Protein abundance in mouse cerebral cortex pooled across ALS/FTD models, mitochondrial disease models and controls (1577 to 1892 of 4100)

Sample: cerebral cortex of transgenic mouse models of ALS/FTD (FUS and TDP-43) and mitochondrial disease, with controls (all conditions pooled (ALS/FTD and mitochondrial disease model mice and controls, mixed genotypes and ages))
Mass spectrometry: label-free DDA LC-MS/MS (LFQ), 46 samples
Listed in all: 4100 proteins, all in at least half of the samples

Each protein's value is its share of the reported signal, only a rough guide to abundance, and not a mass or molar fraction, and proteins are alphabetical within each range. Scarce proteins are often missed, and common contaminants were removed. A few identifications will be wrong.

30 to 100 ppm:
Abce1 ATP-binding cassette sub-family E member 1
Acadsb Short/branched chain specific acyl-CoA dehydrogenase, mitochondrial
Acss2 Acetyl-coenzyme A synthetase, cytoplasmic
Adam11 Disintegrin and metalloproteinase domain-containing protein 11
Adcy9 Adenylate cyclase type 9
Adgrl3 Adhesion G protein-coupled receptor L3
Adprh ADP-ribosylhydrolase ARH1
Adss1 Adenylosuccinate synthetase isozyme 1
Aimp1 Aminoacyl tRNA synthase complex-interacting multifunctional protein 1
Akr7a2 Aflatoxin B1 aldehyde reductase member 2
Alad Delta-aminolevulinic acid dehydratase
Aldh18a1 Delta-1-pyrroline-5-carboxylate synthase
Aldh1b1 Aldehyde dehydrogenase X, mitochondrial
Aldh3a2 Aldehyde dehydrogenase family 3 member A2
Aldh4a1 Delta-1-pyrroline-5-carboxylate dehydrogenase, mitochondrial
Alyref THO complex subunit 4
Anln Anillin
Anxa3 Annexin A3
Apmap Adipocyte plasma membrane-associated protein
Arf4 ADP-ribosylation factor 4
Arl8b ADP-ribosylation factor-like protein 8B
Astn1 Astrotactin-1
Atp6ap2 Renin receptor
Bag6 Large proline-rich protein BAG6
Bcap31 B-cell receptor-associated protein 31
Blvrb Flavin reductase (NADPH)
Brsk1 Serine/threonine-protein kinase BRSK1
Btbd17 BTB/POZ domain-containing protein 17
Bzw1 eIF5-mimic protein 2
C2cd2l Phospholipid transfer protein C2CD2L
Cacna1e Voltage-dependent R-type calcium channel subunit alpha-1E
Cacna2d3 Voltage-dependent calcium channel subunit alpha-2/delta-3
Calu Calumenin
Camkk2 Calcium/calmodulin-dependent protein kinase kinase 2
Capza1 F-actin-capping protein subunit alpha-1
Ccar2 Cell cycle and apoptosis regulator protein 2
Cdc42bpb Serine/threonine-protein kinase MRCK beta
Cdv3 Protein CDV3
Cep170 Centrosomal protein of 170 kDa
Clip1 CAP-Gly domain-containing linker protein 1
Clptm1 Putative lipid scramblase CLPTM1
Clybl Citramalyl-CoA lyase, mitochondrial
Cmpk2 UMP-CMP kinase 2, mitochondrial
Cmtm5 CKLF-like MARVEL transmembrane domain-containing protein 5
Cnn3 Calponin-3
Cops8 COP9 signalosome complex subunit 8
Coq9 Ubiquinone biosynthesis protein COQ9, mitochondrial
Cpne5 Copine-5
Csnk2a2 Casein kinase II subunit alpha'
Ctnnd1 Catenin delta-1
Dbt Lipoamide acyltransferase component of branched-chain alpha-keto acid dehydrogenase complex, mitochondrial
Dclk2 Serine/threonine-protein kinase DCLK2
Ddah2 Putative hydrolase DDAH2
Dgkb Diacylglycerol kinase beta
Dhrs4 Dehydrogenase/reductase SDR family member 4
Dip2c Dip2c protein
Diras1 GTP-binding protein Di-Ras1
Dlgap2 Disks large-associated protein 2
Dlgap3 Disks large-associated protein 3
Dtd1 D-aminoacyl-tRNA deacylase 1
Echdc1 Ethylmalonyl-CoA decarboxylase
Eci2 Enoyl-CoA delta isomerase 2
Efcab3 EF-hand calcium binding domain 3
Eftud2 116 kDa U5 small nuclear ribonucleoprotein component
Eif3f Eukaryotic translation initiation factor 3 subunit F
Eif3j1/Eif3j2 Eukaryotic translation initiation factor 3 subunit J-A
Eif4a3 Eukaryotic initiation factor 4A-III
Eif4e Eukaryotic translation initiation factor 4E
Eif4g3 Eukaryotic translation initiation factor 4 gamma 3
Eml2 Echinoderm microtubule-associated protein-like 2
Enoph1 Enolase-phosphatase E1
Entpd2 Ectonucleoside triphosphate diphosphohydrolase 2
Epha4 Ephrin type-A receptor 4
Etf1 Eukaryotic peptide chain release factor subunit 1
Ewsr1 RNA-binding protein EWS
Exoc4 Exocyst complex component 4
Faah Fatty-acid amide hydrolase 1
Fah Fumarylacetoacetase
FAM120A Constitutive coactivator of PPAR-gamma-like protein 1
Fam162a Protein FAM162A
Fam177a1 Protein FAM177A1
Fam98b Protein FAM98B
Farsa Phenylalanine--tRNA ligase alpha subunit
Fbxo41 F-box only protein 41
Fgf1 Fibroblast growth factor 1
Fgf12 Fibroblast growth factor 12
Ftl1 Ferritin light chain 1
Fubp1 Far upstream element-binding protein 1
Gabbr1 Gamma-aminobutyric acid type B receptor subunit 1
Gabbr2 Gamma-aminobutyric acid type B receptor subunit 2
Gabrb2 Gamma-aminobutyric acid receptor subunit beta-2
Gart Trifunctional purine biosynthetic protein adenosine-3
Gcsh Glycine cleavage system H protein, mitochondrial
Ggct Gamma-glutamylcyclotransferase
Glrx5 Glutaredoxin-related protein 5, mitochondrial
Gm6793 Heterogeneous nuclear ribonucleoprotein A3
Gmpr GMP reductase 1
Gnai3 Guanine nucleotide-binding protein G(i) subunit alpha-3
Gng13 Guanine nucleotide-binding protein G(I)/G(S)/G(O) subunit gamma-13
Golga3 Golgin subfamily A member 3
Gpx1 Glutathione peroxidase 1
Gria1 Glutamate receptor
Grk2 Beta-adrenergic receptor kinase 1
Grpel1 GrpE protein homolog 1, mitochondrial
Gstz1 Maleylacetoacetate isomerase
Gucy1a2 Guanylate cyclase soluble subunit alpha-2
Gucy1b1 Guanylate cyclase soluble subunit beta-1
Gyg1 Glycogenin-1
Hcn2 Potassium/sodium hyperpolarization-activated cyclic nucleotide-gated channel 2
Hdac2 Histone deacetylase 2
Hdgfl3 Hepatoma-derived growth factor-related protein 3
Hdlbp Vigilin
Hint2 Adenosine 5'-monophosphoramidase HINT2
Hint3 Adenosine 5'-monophosphoramidase HINT3
Hip1r Huntingtin-interacting protein 1-related protein
Hnrnpll Heterogeneous nuclear ribonucleoprotein L-like
Hook3 Protein Hook homolog 3
Hpx Hemopexin
Hspb1 Heat shock protein beta-1
Hycc2 Hyccin 2
Idi1 Isopentenyl-diphosphate Delta-isomerase 1
Ipo9 Importin-9
Iscu Iron-sulfur cluster assembly enzyme ISCU
Kcnma1 Calcium-activated potassium channel subunit alpha-1
Lactb Serine beta-lactamase-like protein LACTB, mitochondrial
Lamb2 Laminin subunit beta-2
Lamp1 Lysosome-associated membrane glycoprotein 1
Lcmt1 Leucine carboxyl methyltransferase 1
Lcp1 Plastin-2
Lingo1 Leucine-rich repeat and immunoglobulin-like domain-containing nogo receptor-interacting protein 1
Lrrc47 Leucine-rich repeat-containing protein 47
Lrrc7 Leucine-rich repeat-containing protein 7
Map6d1 MAP6 domain-containing protein 1
Map7d2 MAP7 domain-containing protein 2
Mapk8ip3 C-Jun-amino-terminal kinase-interacting protein 3
Mark1 Serine/threonine-protein kinase MARK1
Mat2b Methionine adenosyltransferase 2 subunit beta
Mccc1 Methylcrotonoyl-CoA carboxylase subunit alpha, mitochondrial
Mccc2 Methylcrotonoyl-CoA carboxylase beta chain, mitochondrial
Mcts1 Malignant T-cell-amplified sequence 1
Me2 NAD-dependent malic enzyme, mitochondrial
Mff Mitochondrial fission factor
Micos13 MICOS complex subunit MIC13
Mlec Malectin
Mmut Methylmalonyl-CoA mutase, mitochondrial
Mras Ras-related protein M-Ras
Mrpl41 Large ribosomal subunit protein mL41
Mtfr1l Mitochondrial fission regulator 1-like
Mtx1 Metaxin-1
Naa15 N-alpha-acetyltransferase 15, NatA auxiliary subunit
Nadk2 NAD kinase 2, mitochondrial
Ndufaf2 NADH dehydrogenase [ubiquinone] 1 alpha subcomplex assembly factor 2
Ndufb2 NADH dehydrogenase [ubiquinone] 1 beta subcomplex subunit 2, mitochondrial
Nes Nestin
Nfu1 NFU1 iron-sulfur cluster scaffold homolog, mitochondrial
Nid1 Nidogen-1
Nif3l1 NIF3-like protein 1
Nlgn3 Neuroligin-3
Nln Neurolysin, mitochondrial
Nmt1 Glycylpeptide N-tetradecanoyltransferase 1
Nol3 Nucleolar protein 3
Nomo1 BOS complex subunit NOMO1
Nova2 RNA-binding protein Nova-2
Nrn1 Neuritin
Numbl Numb-like protein
Nup205 Nucleoporin 205
Nup85 Nuclear pore complex protein Nup85
Ociad2 OCIA domain-containing protein 2
Oga Protein O-GlcNAcase
Ogn Mimecan
Opalin Opalin
Osbp Oxysterol-binding protein 1
Pafah1b3 Platelet-activating factor acetylhydrolase IB subunit alpha1
Pak2 Serine/threonine-protein kinase PAK 2
Pck2 Phosphoenolpyruvate carboxykinase [GTP], mitochondrial
Pcyt2 Ethanolamine-phosphate cytidylyltransferase
Pdap1 28 kDa heat- and acid-stable phosphoprotein
Pdcd5 Programmed cell death protein 5
Pdk1 [Pyruvate dehydrogenase (acetyl-transferring)] kinase isozyme 1, mitochondrial
Pdk2 [Pyruvate dehydrogenase (acetyl-transferring)] kinase isozyme 2, mitochondrial
Pepd Xaa-Pro dipeptidase
Pfdn5 Prefoldin subunit 5
Phactr1 Phosphatase and actin regulator 1
Picalm Phosphatidylinositol-binding clathrin assembly protein
Pllp Plasmolipin
Plppr4 Phospholipid phosphatase-related protein type 4
Ppfia2 Liprin-alpha-2
Ppp1cc Serine/threonine-protein phosphatase PP1-gamma catalytic subunit
Ppp1r1b Protein phosphatase 1 regulatory subunit 1B
Ppp2ca Serine/threonine-protein phosphatase 2A catalytic subunit alpha isoform
Ppt1 Palmitoyl-protein thioesterase 1
Praf2 PRA1 family protein 2
Prkar1b cAMP-dependent protein kinase type I-beta regulatory subunit
Prodh Proline dehydrogenase 1, mitochondrial
Prpsap2 Phosphoribosyl pyrophosphate synthase-associated protein 2
Prune1 Exopolyphosphatase PRUNE1
Psme1 Proteasome activator complex subunit 1
Ptgds Prostaglandin-H2 D-isomerase
Ptgr3 Prostaglandin reductase-3
Pycr2 Pyrroline-5-carboxylate reductase 2
Qki KH domain-containing RNA-binding protein QKI
Rab12 Ras-related protein Rab-12
Rab4b Ras-related protein Rab-4B
Rabl6 Rab-like protein 6
Rapgef2 Rap guanine nucleotide exchange factor 2
Rbm14 RNA-binding protein 14
Rbp1 Retinol-binding protein 1
Rdh14 Retinol dehydrogenase 14
Rnmt mRNA cap guanine-N(7) methyltransferase
Rpl21 Large ribosomal subunit protein eL21
Rpl34 Large ribosomal subunit protein eL34
Rpl36a Large ribosomal subunit protein eL42
Rras2 Ras-related protein R-Ras2
Ruvbl1 RuvB-like 1
Ruvbl2 RuvB-like 2
S100a6 Protein S100-A6
Sae1 SUMO-activating enzyme subunit 1
Safb Scaffold attachment factor B1
Scamp3 Secretory carrier-associated membrane protein 3
Scn2b Sodium channel regulatory subunit beta-2
Sdhd Succinate dehydrogenase [ubiquinone] cytochrome b small subunit, mitochondrial
Selenbp1/Selenbp2 Methanethiol oxidase
Sf3b3 Splicing factor 3B subunit 3
Sgtb Small glutamine-rich tetratricopeptide repeat-containing protein beta
Sh2b1 SH2B adapter protein 1
Sh3bgrl2 SH3 domain-binding glutamic acid-rich-like protein 2
Slc16a1 Monocarboxylate transporter 1
Slc25a23 Mitochondrial adenyl nucleotide antiporter SLC25A23
Slc25a46 Mitochondrial outer membrane protein SLC25A46
Slc27a4 Long-chain fatty acid transport protein 4
Slc44a2 Choline transporter-like protein 2
Slc6a7 Sodium-dependent proline transporter
Slc7a5 Large neutral amino acids transporter small subunit 1
Smap1 Stromal membrane-associated protein 1
Sms Spermine synthase
Snrnp70 U1 small nuclear ribonucleoprotein 70 kDa
Snrpb/Snrpn Small nuclear ribonucleoprotein-associated protein B
Snu13 NHP2-like protein 1
Snx6 Sorting nexin-6
Sptbn4 Spectrin beta chain
Srcap Snf2-related CREBBP activator protein
Srpk2 SRSF protein kinase 2
Ssb Lupus La protein homolog
Stoml2 Stomatin-like protein 2, mitochondrial
Strn Striatin
Strn4 Striatin-4
Stub1 E3 ubiquitin-protein ligase CHIP
Stxbp5l Syntaxin-binding protein 5-like
Stxbp6 Syntaxin-binding protein 6
Sv2c Synaptic vesicle glycoprotein 2C
Syn3 Synapsin-3
Syne1 Nesprin-1
Tagln2 Transgelin-2
Tbc1d10b TBC1 domain family member 10B
Tecpr1 Tectonin beta-propeller repeat-containing protein 1
Tfam Transcription factor A, mitochondrial
Them4 Acyl-coenzyme A thioesterase THEM4
Timm50 Mitochondrial import inner membrane translocase subunit TIM50
Tjp1 Tight junction protein 1
Tmem11 Transmembrane protein 11, mitochondrial
Tmem33 Transmembrane protein 33
Tmpo Lamina-associated polypeptide 2, isoforms beta/delta/epsilon/gamma
Tmx3 Protein disulfide-isomerase TMX3
Tmx4 Thioredoxin-related transmembrane protein 4
Tnpo1 Transportin-1
Tomm20 Mitochondrial import receptor subunit TOM20 homolog
Tpd52 Tumor protein D52
Tpm4 Tropomyosin alpha-4 chain
Trappc3 Trafficking protein particle complex subunit 3
Trnt1 CCA tRNA nucleotidyltransferase 1, mitochondrial
Tsfm Elongation factor Ts, mitochondrial
Ttn Titin
Ttr Transthyretin
Uba2 SUMO-activating enzyme subunit 2
Uba3 NEDD8-activating enzyme E1 catalytic subunit
Ube2k Ubiquitin-conjugating enzyme E2 K
Ube2v2 Ubiquitin-conjugating enzyme E2 variant 2
Ubxn1 UBX domain-containing protein 1
Ubxn6 UBX domain-containing protein 6
Ufc1 Ubiquitin-fold modifier-conjugating enzyme 1
Usp7 Ubiquitin carboxyl-terminal hydrolase 7
Vac14 Protein VAC14 homolog
Vbp1 Prefoldin subunit 3
Vcpip1 Deubiquitinating protein VCPIP1
Vps45 Vacuolar protein sorting-associated protein 45
Vps50 Syndetin
Vps51 Vacuolar protein sorting-associated protein 51 homolog
Vps52 Vacuolar protein sorting-associated protein 52 homolog
Wdr13 WD repeat-containing protein 13

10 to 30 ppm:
Acyp2 Acylphosphatase-2
Ahsg Alpha-2-HS-glycoprotein
Apex1 DNA repair nuclease/redox regulator APEX1
Camkk1 Calcium/calmodulin-dependent protein kinase kinase 1
Cdh13 Cadherin-13
Copg1 Coatomer subunit gamma-1
Eif3k Eukaryotic translation initiation factor 3 subunit K
Eif4g2 Eukaryotic translation initiation factor 4 gamma 2
Fam136a Protein FAM136A
Gorasp2 Golgi reassembly-stacking protein 2
Gstm7 Glutathione S-transferase Mu 7
Itgav Integrin alpha-V
Lynx1 Ly-6/neurotoxin-like protein 1
Lypla1 Acyl-protein thioesterase 1
Mtdh Protein LYRIC
Myadm Myeloid-associated differentiation marker
Mylk Myosin light chain kinase, smooth muscle
Nucb1 Nucleobindin-1
Paip1 Polyadenylate-binding protein-interacting protein 1
Ppp6c Serine/threonine-protein phosphatase 6 catalytic subunit
Q91V76 Ester hydrolase C11orf54 homolog
Rapgef4 Rap guanine nucleotide exchange factor 4
Rps29 Small ribosomal subunit protein uS14
Setd7 Histone-lysine N-methyltransferase SETD7
Skt Sickle tail protein
Trim9 E3 ubiquitin-protein ligase TRIM9
Tsc22d1 TSC22 domain family protein 1